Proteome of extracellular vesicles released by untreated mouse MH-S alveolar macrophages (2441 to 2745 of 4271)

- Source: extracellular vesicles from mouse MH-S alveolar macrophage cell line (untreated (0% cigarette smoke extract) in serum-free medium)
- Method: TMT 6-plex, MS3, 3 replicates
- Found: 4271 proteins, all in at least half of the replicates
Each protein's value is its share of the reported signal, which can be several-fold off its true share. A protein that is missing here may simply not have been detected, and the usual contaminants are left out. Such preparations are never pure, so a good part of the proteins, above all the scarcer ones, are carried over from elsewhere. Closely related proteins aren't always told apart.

- Deoxynucleotidyltransferase terminal-interacting protein 2 (Dnttip2) | 60 ppm, usual location: nucleus and nucleolus
- Uncharacterized protein (Dag1) | 60 ppm
- Tumor necrosis factor receptor superfamily member 6 (Fas) | 60 ppm
- AP-3 complex subunit mu-1 (Ap3m1) | 60 ppm, usual location: Golgi and cytoplasmic vesicle membrane
- Condensin-2 complex subunit H2 (Ncaph2) | 60 ppm
- DOCK11 (DOCK11) | 60 ppm
- UPF0690 protein C1orf52 homolog (2410004B18Rik) | 60 ppm
- Rab-like protein 6 (Rabl6) | 59 ppm, usual location: nucleus and cytoplasm
- Protein MON2 homolog (Mon2) | 59 ppm, usual location: early endosome membrane
- Acireductone dioxygenase (Adi1) | 59 ppm, usual location: cytoplasm and nucleus
- 60S ribosomal export protein NMD3 (Nmd3) | 59 ppm, usual location: cytoplasm and nucleus
- Protein phosphatase 1 regulatory subunit 12A (Ppp1r12a) | 59 ppm, usual location: cytoplasm and cytoskeleton
- Small ubiquitin-related modifier 1 (Sumo1) | 59 ppm, usual location: nucleus and cytoplasm
- Voltage-gated hydrogen channel 1 (Hvcn1) | 59 ppm, usual location: cell membrane and apical cell membrane
- Adenosine 5'-monophosphoramidase HINT3 (Hint3) | 59 ppm, usual location: cytoplasm and nucleus
- Mitochondrial peptide methionine sulfoxide reductase (Msra) | 59 ppm, usual location: mitochondrion and cytoplasm
- Kinesin-like protein KIF14 (Kif14) | 59 ppm, usual location: nucleus and cytoplasm
- 7SK snRNA methylphosphate capping enzyme (Mepce) | 59 ppm, usual location: nucleus
- Crooked neck-like protein 1 (Crnkl1) | 59 ppm, usual location: nucleus
- Serine/threonine-protein phosphatase PP1-beta catalytic subunit (Ppp1cb) | 59 ppm, usual location: cytoplasm and nucleus
- Tax1-binding protein 1 homolog (Tax1bp1) | 59 ppm, usual location: cytoplasm and mitochondrion
- Transcobalamin-2 (Tcn2) | 59 ppm, usual location: secreted
- Protein-tyrosine kinase 2-beta (Ptk2b) | 59 ppm, usual location: cytoplasm and perinuclear region
- COMM domain containing 2 (Commd2) | 59 ppm
- Reticulon-3 (Rtn3) | 59 ppm, usual location: endoplasmic reticulum and Golgi
- WD repeat and FYVE domain-containing protein 1 (Wdfy1) | 59 ppm, usual location: early endosome
- Guanine nucleotide-binding protein G(I)/G(S)/G(O) subunit gamma-10 (Gng10) | 59 ppm, usual location: cell membrane
- Protein Dr1 (Dr1) | 59 ppm, usual location: nucleus
- Serine/threonine-protein phosphatase 6 regulatory ankyrin repeat subunit A (Ankrd28) | 59 ppm, usual location: nucleus and nucleoplasm
- Cysteine protease (Atg4b) | 59 ppm
- Kinesin-like protein KIF20A (Kif20a) | 59 ppm, usual location: Golgi and cytoplasm
- Zinc phosphodiesterase ELAC protein 2 (Elac2) | 59 ppm
- Striatin-interacting protein 1 (Fam40a) | 58 ppm
- MAP kinase-interacting serine/threonine kinase 1, isoform CRA_b (Mknk1) | 58 ppm
- MKIAA1101 protein (Oxsr1) | 58 ppm
- Alpha-ketoglutarate-dependent dioxygenase FTO (Fto) | 58 ppm, usual location: nucleus and cytoplasm
- CDKN2A-interacting protein (Cdkn2aip) | 58 ppm, usual location: nucleus and nucleoplasm
- Chromatin modifying protein 6 (Chmp6) | 58 ppm
- H-2 class II histocompatibility antigen gamma chain (Cd74) | 58 ppm, usual location: late endosome and lysosome
- RNA demethylase ALKBH5 (Alkbh5) | 58 ppm, usual location: nucleus
- Choline transporter-like protein 1 (Slc44a1) | 58 ppm
- c-Myc-binding protein (Mycbp) | 58 ppm, usual location: cytoplasm and nucleus
- Jupiter microtubule associated homolog 1 (Jpt1) | 58 ppm, usual location: nucleus and cytoplasm
- Serine-protein kinase ATM (Atm) | 58 ppm
- Cytoskeletal protein (Utrn) | 58 ppm
- Mapk-regulated corepressor-interacting protein 1 (Mcrip1) | 58 ppm, usual location: nucleus and cytoplasm
- Metal transporter CNNM4 (Cnnm4) | 58 ppm, usual location: cell membrane
- Synapse-associated protein 1 (Syap1) | 58 ppm, usual location: cytoplasm and perinuclear region
- PAT complex subunit CCDC47 (Ccdc47) | 58 ppm, usual location: endoplasmic reticulum and rough endoplasmic reticulum membrane
- HtrA serine peptidase 2 (Htra2) | 58 ppm
- Envelope protein (D17H6S56E-5) | 58 ppm
- Mammalian ependymin-related protein 1 (Epdr1) | 58 ppm, usual location: lysosome and secreted
- WD repeat-containing protein 46 (Wdr46) | 58 ppm, usual location: nucleus and nucleolus
- Uncharacterized protein (Rfc5) | 58 ppm
- RNA polymerase 1-3, isoform CRA_a (Polr1d) | 58 ppm
- MCG16685, isoform CRA_d (Wtap) | 58 ppm
- tRNA pseudouridine synthase Pus10 (Pus10) | 58 ppm, usual location: nucleus and cytoplasm
- Glucosamine 6-phosphate N-acetyltransferase (Gnpnat1) | 57 ppm
- cAMP-regulated phosphoprotein 19 (Arpp19) | 57 ppm
- Spliceosome-associated protein CWC27 homolog (Cwc27) | 57 ppm, usual location: nucleus
- Uridine-cytidine kinase 1 (Uck1) | 57 ppm
- RILP-like protein 2 (Rilpl2) | 57 ppm, usual location: cytoplasm and cytosol
- Retinol dehydrogenase 11 (Rdh11) | 57 ppm
- Uncharacterized protein (Dok3) | 57 ppm
- SH3 domain-binding glutamic acid-rich-like protein (Sh3bgrl2) | 57 ppm
- Guanine nucleotide-binding protein G(o) subunit alpha (Gnao1) | 57 ppm, usual location: cell membrane and membrane
- Small ribosomal subunit protein uS14 (Rps29) | 57 ppm, usual location: cytoplasm and cytosol
- V-crk sarcoma virus CT10 oncogene homolog (Avian), isoform CRA_a (Crk) | 57 ppm
- Vesicle-trafficking protein SEC22b (Sec22b) | 57 ppm, usual location: endoplasmic reticulum and Golgi
- Calcium load-activated calcium channel (Tmco1) | 57 ppm
- Geranylgeranyl transferase type-2 subunit beta (Rabggtb) | 57 ppm
- Golgi-resident adenosine 3',5'-bisphosphate 3'-phosphatase (Bpnt2) | 57 ppm, usual location: Golgi
- GTP-binding protein beta3 subunit (Gnb3) | 57 ppm
- Cytochrome c oxidase subunit 5A, mitochondrial (Cox5a) | 57 ppm, usual location: mitochondrion
- Nucleotide exchange factor SIL1 (Sil1) | 57 ppm
- Ubiquitin carboxyl-terminal hydrolase 25 (Usp25) | 57 ppm, usual location: cytoplasm and nucleus
- Inner centromere protein (Incenp) | 57 ppm, usual location: chromosome and centromere
- G two S phase expressed protein 1, isoform CRA_a (Gtse1) | 57 ppm
- Os9 protein (Os9) | 57 ppm
- Endoplasmic reticulum-Golgi intermediate compartment protein 3 (Ergic3) | 56 ppm, usual location: endoplasmic reticulum and Golgi
- AT-rich interactive domain-containing protein 1A (Arid1a) | 56 ppm, usual location: nucleus
- Uncharacterized protein (Tnip1) | 56 ppm
- Protein lin-7 homolog C (Lin7c) | 56 ppm, usual location: cell membrane and basolateral cell membrane
- Neurabin-2 (Ppp1r9b) | 56 ppm, usual location: cytoplasm and cytoskeleton
- Crystallin, lamda 1, isoform CRA_a (Cryl1) | 56 ppm
- NHL repeat-containing protein 3 (Nhlrc3) | 56 ppm
- Dynamin-1 (Dnm1) | 56 ppm, usual location: cell membrane and membrane
- Interferon regulatory factor 2-binding protein 2 (Irf2bp2) | 56 ppm, usual location: cytoplasm and nucleus
- Histone chaperone ASF1B (Asf1b) | 56 ppm, usual location: nucleus and cytoplasm
- U2 small nuclear ribonucleoprotein B'' (Snrpb2) | 56 ppm, usual location: nucleus
- Charged multivesicular body protein 7 (Chmp7) | 56 ppm, usual location: cytoplasm and nucleus
- DNA primase large subunit (Prim2) | 56 ppm
- Histone-arginine methyltransferase CARM1 (Carm1) | 56 ppm, usual location: nucleus and cytoplasm
- Rho-related GTP-binding protein RhoF (Rhof) | 56 ppm, usual location: cell membrane and cytoplasm
- Vacuolar protein sorting-associated protein 26C (Vps26c) | 56 ppm, usual location: endosome
- Protein FAM107B (Fam107b) | 56 ppm
- Tuftelin-interacting protein 11 (Tfip11) | 56 ppm
- TBC1 domain family member 23 (Tbc1d23) | 56 ppm
- Selenium-binding protein 2 (Selenbp2) | 55 ppm, usual location: nucleus and cytoplasm
- CLIP-associating protein 1 (Clasp1) | 55 ppm
- Receptor-type tyrosine-protein phosphatase O (Ptpro) | 55 ppm
- Protein LSM14 homolog A (Lsm14a) | 55 ppm, usual location: cytoplasm and p-body
- Thioredoxin-related transmembrane protein 1 (Tmx1) | 55 ppm, usual location: endoplasmic reticulum and mitochondrion
- Actin-related protein 2/3 complex subunit 5-like protein (Arpc5l) | 55 ppm, usual location: cytoplasm and cytoskeleton
- Hexokinase-2 (Hk2) | 55 ppm, usual location: mitochondrion and cytoplasm
- Erlin-1 (Erlin1) | 55 ppm, usual location: endoplasmic reticulum
- Long-chain-specific acyl-CoA dehydrogenase, mitochondrial (Acadl) | 55 ppm
- 7-methylguanosine phosphate-specific 5'-nucleotidase (Nt5c3b) | 55 ppm, usual location: cytoplasm
- Homeobox protein cut-like (Cux1) | 55 ppm
- Solute carrier family 45 member 4 (Slc45a4) | 55 ppm, usual location: membrane
- Protein mono-ADP-ribosyltransferase PARP4 (Parp4) | 55 ppm, usual location: cytoplasm and nucleus
- TAF15 RNA polymerase II, TATA box binding protein (TBP)-associated factor (Taf15) | 55 ppm
- Cytochrome b-c1 complex subunit Rieske, mitochondrial (Uqcrfs1) | 55 ppm, usual location: mitochondrion
- Uncharacterized protein (Slc7a5) | 55 ppm
- UDP-N-acetylhexosamine pyrophosphorylase (Uap1) | 55 ppm, usual location: cytoplasm and cytosol
- Metal transporter CNNM2 (Cnnm2) | 55 ppm, usual location: cell membrane
- 5'-3' exonuclease PLD4 (Pld4) | 55 ppm, usual location: endoplasmic reticulum and Golgi
- Bromodomain-containing protein 2 (Brd2) | 55 ppm, usual location: nucleus and chromosome
- Mediator of RNA polymerase II transcription subunit 1 (Med1) | 54 ppm, usual location: nucleus
- Myosin, light chain 12A, regulatory, non-sarcomeric (Myl12a) | 54 ppm
- E2 ubiquitin-conjugating enzyme (Ube2d2a) | 54 ppm
- Anaphase-promoting complex subunit 4 (Anapc4) | 54 ppm, usual location: nucleus
- MKIAA0577 protein (Dhx16) | 54 ppm
- G-patch domain and KOW motifs-containing protein (Gpkow) | 54 ppm, usual location: nucleus
- Trafficking protein particle complex subunit 9 (Trappc9) | 54 ppm, usual location: Golgi and endoplasmic reticulum
- WD repeat-containing protein 7 (Wdr7) | 54 ppm
- Palmitoyltransferase ZDHHC5 (Zdhhc5) | 54 ppm, usual location: cell membrane
- Serine/threonine-protein phosphatase 4 regulatory subunit 3B (Ppp4r3b) | 54 ppm, usual location: cytoplasm and cytoskeleton
- dCTP pyrophosphatase 1 (Dctpp1) | 54 ppm, usual location: cytoplasm and cytosol
- Arylsulfatase A (Arsa) | 54 ppm, usual location: endoplasmic reticulum and lysosome
- Atlastin-3 (Atl3) | 54 ppm, usual location: endoplasmic reticulum
- Uncharacterized protein (Hdac6) | 54 ppm
- Tensin-3 (Tns3) | 54 ppm, usual location: cell junction and focal adhesion
- HAUS augmin-like complex subunit 1 (Haus1) | 54 ppm
- Nicastrin (Ncstn) | 54 ppm, usual location: membrane and cytoplasmic vesicle membrane
- PRKR-interacting protein 1 (Prkrip1) | 54 ppm, usual location: nucleus and nucleolus
- RAD21 homolog (S. pombe) (Rad21) | 53 ppm
- Vesicular integral-membrane protein VIP36 (Lman2) | 53 ppm, usual location: Golgi
- Ubc7p homolog (Ube2g2) | 53 ppm
- Vacuolar ATPase assembly protein VMA22 (Vma22) | 53 ppm, usual location: endosome and lysosome
- Integral membrane protein 2B (Itm2b) | 53 ppm, usual location: Golgi and cell membrane
- PX domain-containing protein kinase-like protein (Pxk) | 53 ppm, usual location: cytoplasm and cell membrane
- Transcription and mRNA export factor ENY2 (Eny2) | 53 ppm, usual location: nucleus and nucleoplasm
- SH3 domain-containing kinase-binding protein 1 (Sh3kbp1) | 53 ppm, usual location: cytoplasm and cytoskeleton
- Uncharacterized protein (Glmn) | 53 ppm
- BRCA1-associated protein (Brap) | 53 ppm, usual location: cytoplasm
- ER membrane protein complex subunit 2 (Emc2) | 53 ppm, usual location: endoplasmic reticulum
- Immunity related GTPase family M member 1 (Irgm1) | 53 ppm
- Casein kinase I isoform gamma-3 (Csnk1g3) | 53 ppm, usual location: cytoplasm
- Lethal(2) giant larvae protein homolog 1 (Llgl1) | 53 ppm, usual location: early endosome membrane and Golgi
- Ifi202b (Ifi202b) | 53 ppm
- RNA-binding protein with serine-rich domain 1 (Rnps1) | 53 ppm, usual location: nucleus and cytoplasm
- Cytoplasmic FMR1-interacting protein 2 (Cyfip2) | 53 ppm, usual location: cytoplasm and nucleus
- Deubiquitinating protein VCPIP1 (Vcpip1) | 53 ppm, usual location: nucleus and cytoplasm
- WD repeat-containing protein 89 (Wdr89) | 53 ppm
- Nucleolar protein 8 (Nol8) | 53 ppm, usual location: nucleus and nucleolus
- WD repeat-containing protein 3 (Wdr3) | 53 ppm, usual location: nucleus and nucleolus
- Tetratricopeptide repeat protein 7A (Ttc7a) | 53 ppm, usual location: cytoplasm and cell membrane
- Uncharacterized protein (Cetn3) | 53 ppm
- Guanine nucleotide-binding protein subunit gamma (Gng12) | 53 ppm
- Protein kinase, AMP-activated, beta 1 non-catalytic subunit, isoform CRA_b (Prkab1) | 53 ppm
- E3 UFM1-protein ligase 1 (Ufl1) | 53 ppm, usual location: endoplasmic reticulum and cytoplasm
- Protein yippee-like 5 (Ypel5) | 53 ppm, usual location: nucleus and cytoplasm
- Ribulose-phosphate 3-epimerase (Rpe) | 53 ppm
- Elongator complex protein 2 (Elp2) | 52 ppm, usual location: cytoplasm and nucleus
- Bridge-like lipid transfer protein family member 3B (Bltp3b) | 52 ppm, usual location: cytoplasm and cytosol
- Inositol polyphosphate-5-phosphatase A (Inpp5a) | 52 ppm, usual location: cell membrane and cell projection
- 26S proteasome non-ATPase regulatory subunit 10 (Psmd10) | 52 ppm, usual location: cytoplasm and nucleus
- Solute carrier family 12 member 6 (Slc12a6) | 52 ppm, usual location: cell membrane and basolateral cell membrane
- RING1 and YY1-binding protein (Rybp) | 52 ppm, usual location: nucleus and cytoplasm
- Calsyntenin-1 (Clstn1) | 52 ppm, usual location: postsynaptic cell membrane and endoplasmic reticulum
- Polyadenylate-binding protein-interacting protein 1 (Paip1) | 52 ppm
- U6 snRNA-associated Sm-like protein LSm2 (Lsm2) | 52 ppm, usual location: nucleus
- Deoxycytidine kinase (Dck) | 52 ppm, usual location: nucleus
- Hyaluronan mediated motility receptor (Hmmr) | 52 ppm, usual location: cell surface and cytoplasm
- Nibrin (Nbn) | 52 ppm, usual location: nucleus and chromosome
- Anaphase-promoting complex subunit CDC26 (Cdc26) | 52 ppm, usual location: nucleus
- Uncharacterized protein (Ggps1) | 52 ppm
- PCNA-associated factor (Pclaf) | 52 ppm, usual location: nucleus and cytoplasm
- Cysteine-rich protein 1 (Crip1) | 52 ppm
- Probable RNA-binding protein 19 (Rbm19) | 52 ppm, usual location: nucleus and nucleolus
- Signal recognition particle 19 kDa protein (Srp19) | 52 ppm
- Ubiquitin-fold modifier 1 (Ufm1) | 52 ppm, usual location: nucleus and cytoplasm
- Pumilio homolog 3 (D19Bwg1357e) | 52 ppm
- Polypeptide N-acetylgalactosaminyltransferase 6 (Galnt6) | 52 ppm, usual location: Golgi
- [F-actin]-monooxygenase MICAL3 (Mical3) | 52 ppm, usual location: cytoplasm and cell cortex
- Palladin (Palld) | 51 ppm, usual location: cytoplasm and cytoskeleton
- Uncharacterized protein (Rfc2) | 51 ppm
- Poly (ADP-ribose) glycohydrolase, isoform CRA_c (Parg) | 51 ppm
- NFX1-type zinc finger-containing protein 1 (Znfx1) | 51 ppm
- Coiled-coil domain containing 91 (Ccdc91) | 51 ppm
- Proto-oncogene c-Rel (Rel) | 51 ppm
- Tspan7 protein (Tspan7) | 51 ppm
- Uncharacterized protein (Ctbp2) | 51 ppm
- Phospholipid transfer protein C2CD2L (C2cd2l) | 51 ppm, usual location: endoplasmic reticulum and cell membrane
- RBR-type E3 ubiquitin transferase (Arih2) | 51 ppm
- SPRY domain-containing protein 7 (Spryd7) | 51 ppm
- Pleckstrin homology domain-containing family F member 2 (Plekhf2) | 51 ppm, usual location: early endosome membrane and endoplasmic reticulum
- ATP synthase peripheral stalk subunit OSCP, mitochondrial (Atp5po) | 51 ppm, usual location: mitochondrion
- Alpha/beta hydrolase domain-containing protein 17B (Abhd17b) | 51 ppm, usual location: cell membrane and recycling endosome membrane
- EARP and GARP complex-interacting protein 1 (Eipr1) | 51 ppm, usual location: Golgi
- Ubiquitin-associated domain-containing protein 2 (Ubac2) | 51 ppm, usual location: endoplasmic reticulum
- Core-binding factor subunit beta (Cbfb) | 51 ppm, usual location: nucleus
- Phosphatidylserine receptor transcript variant 2 (Jmjd6) | 51 ppm
- Lamin-B2 (Lmnb2) | 50 ppm
- MKIAA0138 protein (Safb2) | 50 ppm
- Uncharacterized protein (Uvrag) | 50 ppm
- Tubulin-specific chaperone cofactor E-like protein (Tbcel) | 50 ppm, usual location: cytoplasm and cytoskeleton
- Bis(5'-adenosyl)-triphosphatase enpp4 (Enpp4) | 50 ppm, usual location: cell membrane
- PRA1 family protein 3 (Arl6ip5) | 50 ppm, usual location: endoplasmic reticulum and cell membrane
- Uncharacterized protein (Stau1) | 50 ppm
- Transducin beta-like protein 3 (Tbl3) | 50 ppm, usual location: nucleus and nucleolus
- TATA box binding protein, isoform CRA_c (Tbp) | 50 ppm
- Peroxisome biogenesis factor 19, isoform CRA_e (Pex19) | 50 ppm
- BOS complex subunit NOMO1 (Nomo1) | 50 ppm, usual location: endoplasmic reticulum
- Synaptosomal-associated protein 29 (Snap29) | 50 ppm, usual location: cytoplasm and Golgi
- G1p2 protein (Isg15) | 50 ppm
- Protein dpy-30 homolog (Dpy30) | 49 ppm, usual location: nucleus and Golgi
- tRNA (adenine(58)-N(1))-methyltransferase catalytic subunit TRMT61A (Trmt61a) | 49 ppm, usual location: nucleus
- Signal-transducing adaptor protein 1 (Stap1) | 49 ppm, usual location: nucleus and cytoplasm
- Uncharacterized protein (Ctsc) | 49 ppm
- Histone PARylation factor 1 (Hpf1) | 49 ppm, usual location: chromosome and nucleus
- Peptidylprolyl isomerase domain and WD repeat-containing protein 1 (Ppwd1) | 49 ppm, usual location: nucleus
- DNA replication complex GINS protein PSF3 (Gins3) | 49 ppm, usual location: nucleus and chromosome
- Transmembrane protein 109 (Tmem109) | 49 ppm
- Lysine-specific histone demethylase 1A (Kdm1a) | 49 ppm
- Coiled-coil domain-containing protein 124 (Ccdc124) | 49 ppm, usual location: cytoplasm and cytoskeleton
- BolA-like protein 2 (Bola2) | 49 ppm, usual location: cytoplasm and nucleus
- Thioredoxin-related transmembrane protein 2 (Tmx2) | 49 ppm, usual location: endoplasmic reticulum and mitochondrion
- Alpha-mannosidase 2 (Man2a1) | 49 ppm, usual location: Golgi
- Schlafen family member 5 (Slfn5) | 49 ppm
- Striatin (Strn) | 49 ppm, usual location: cytoplasm and membrane
- Adenylate cyclase (Adcy7) | 49 ppm
- Ubiquitin recognition factor in ER-associated degradation protein 1 (Ufd1l) | 49 ppm
- FAS-associated factor 2 (Faf2) | 49 ppm, usual location: cytoplasm and lipid droplet
- Alpha/beta-tubulin-N-acetyltransferase 9 (Nat9) | 49 ppm
- ATP synthase, H+ transporting, mitochondrial F1 complex, delta subunit, isoform CRA_c (Atp5d) | 49 ppm
- COMM domain-containing protein 10 (Commd10) | 49 ppm
- Peptidyl-prolyl isomerase G (Cyclophilin G) (Ppig) | 49 ppm
- RAF proto-oncogene serine/threonine-protein kinase (Raf1) | 49 ppm, usual location: cytoplasm and cell membrane
- Phosphatidylinositol 4,5-bisphosphate 3-kinase catalytic subunit (Pik3cd) | 49 ppm
- Numb protein (Numb) | 49 ppm
- Outer mitochondrial transmembrane helix translocase (Atad1) | 49 ppm, usual location: mitochondrion and peroxisome
- ATP synthase subunit b (Atp5f1) | 48 ppm
- SAP30-binding protein (Sap30bp) | 48 ppm, usual location: nucleus
- Vesicle transport through interaction with t-SNAREs homolog 1A (Vti1a) | 48 ppm, usual location: Golgi
- WASH complex subunit 1 (Washc1) | 48 ppm, usual location: early endosome membrane and recycling endosome membrane
- Protein timeless homolog (Timeless) | 48 ppm, usual location: nucleus and chromosome
- Protein phosphatase 1 regulatory subunit (Ppp1r12b) | 48 ppm
- Rho GTPase activating protein 5 (Arhgap5) | 48 ppm
- Mitochondrial intermembrane space import and assembly protein 40 (Chchd4) | 48 ppm, usual location: mitochondrion
- 4'-phosphopantetheine phosphatase (Pank4) | 48 ppm, usual location: cytoplasm
- Phospholipid-transporting ATPase (Atp8b4) | 48 ppm
- Palmitoyltransferase ZDHHC20 (Zdhhc20) | 48 ppm, usual location: Golgi and cell membrane
- CDGSH iron-sulfur domain-containing protein 2 (Cisd2) | 48 ppm, usual location: endoplasmic reticulum and mitochondrion
- DNA replication complex GINS protein PSF2 (Gins2) | 48 ppm, usual location: nucleus and chromosome
- DNA helicase B (Helb) | 48 ppm, usual location: nucleus and cytoplasm
- DNA-directed RNA polymerase II subunit RPB9 (Polr2i) | 48 ppm, usual location: nucleus and nucleolus
- Uncharacterized protein (Grwd1) | 48 ppm
- Omega-amidase NIT2 (Nit2) | 48 ppm, usual location: cytoplasm
- Uncharacterized protein (Cnot11) | 48 ppm
- Conserved oligomeric Golgi complex subunit 4 (Cog4) | 48 ppm, usual location: cytoplasm and cytosol
- Polypyrimidine tract-binding protein 3 (Ptbp3) | 48 ppm
- Transformer-2 protein homolog alpha (Tra2a) | 48 ppm
- Sodium-dependent multivitamin transporter (Slc5a6) | 48 ppm, usual location: cell membrane and apical cell membrane
- Glycylpeptide N-tetradecanoyltransferase 2 (Nmt2) | 48 ppm, usual location: cytoplasm and membrane
- Uncharacterized protein (Tbk1) | 48 ppm
- Cyclin-dependent kinase 11B (Cdk11b) | 47 ppm
- 2500003M10Rik protein (Chtop) | 47 ppm
- ATPase family protein 2 homolog (Spata5) | 47 ppm
- Chromodomain-helicase-DNA-binding protein 8 (Chd8) | 47 ppm, usual location: nucleus
- Serine/threonine-protein phosphatase 4 catalytic subunit (Ppp4c) | 47 ppm, usual location: cytoplasm and nucleus
- Uncharacterized protein (Napsa) | 47 ppm
- Neurofibromin (Nf1) | 47 ppm, usual location: nucleus and nucleolus
- Exosome complex component RRP41 (Exosc4) | 47 ppm, usual location: cytoplasm and nucleus
- Biogenesis of lysosome-related organelles complex 1 subunit 3 (Bloc1s3) | 47 ppm, usual location: cytoplasm
- WD repeat-containing protein 74 (Wdr74) | 47 ppm, usual location: nucleus and nucleolus
- Cytochrome c oxidase copper chaperone (Cox17) | 47 ppm
- Cytoskeleton-associated protein 2 (Ckap2) | 47 ppm, usual location: cytoplasm and cytoskeleton
- Rho-related GTP-binding protein RhoB (Rhob) | 47 ppm, usual location: late endosome membrane and cell membrane
- Transcriptional regulator ATRX (Atrx) | 47 ppm, usual location: nucleus and chromosome
- Nbeal2 protein (Nbeal2) | 47 ppm
- Uncharacterized protein (Bcap29) | 47 ppm
- Small nuclear ribonucleoprotein G (Snrpg) | 47 ppm, usual location: cytoplasm and cytosol
- Uncharacterized protein (Tle4) | 47 ppm
- Lanosterol synthase (Lss) | 47 ppm, usual location: endoplasmic reticulum
- Uncharacterized protein (Vps53) | 47 ppm
- Uncharacterized protein (Utp18) | 47 ppm
- SHC SH2 domain-binding protein 1 (Shcbp1) | 47 ppm
- RNA-binding protein 5 (Rbm5) | 46 ppm, usual location: nucleus
- Cdc42-interacting protein 4 (Trip10) | 46 ppm, usual location: cytoplasm and cytoskeleton
- Beta-globin (Hbbt1) | 46 ppm
- Lariat debranching enzyme (Dbr1) | 46 ppm, usual location: nucleus
- Serine/threonine-protein phosphatase 6 regulatory ankyrin repeat subunit B (Ankrd44) | 46 ppm
- Zinc finger protein 830 (Znf830) | 46 ppm, usual location: nucleus and chromosome
- GPI-anchor transamidase (Pigk) | 46 ppm
- Lysozyme C-2 (Lyz2) | 46 ppm, usual location: secreted
- Leucine-rich repeat and calponin homology domain-containing protein 3 (Lrch3) | 46 ppm
- Acbd5 protein (Acbd5) | 46 ppm
- E3 ubiquitin-protein ligase (Wwp2) | 46 ppm
- Ganglioside GM2 activator (Gm2a) | 45 ppm, usual location: lysosome
- Adenylosuccinate synthetase isozyme 1 (Adssl1) | 45 ppm
- Protein phosphatase 1A (Ppm1a) | 45 ppm, usual location: nucleus and cytoplasm
- Uncharacterized protein (Cops7b) | 45 ppm
- Eukaryotic translation initiation factor 4E-binding protein 1 (Eif4ebp1) | 45 ppm, usual location: cytoplasm and nucleus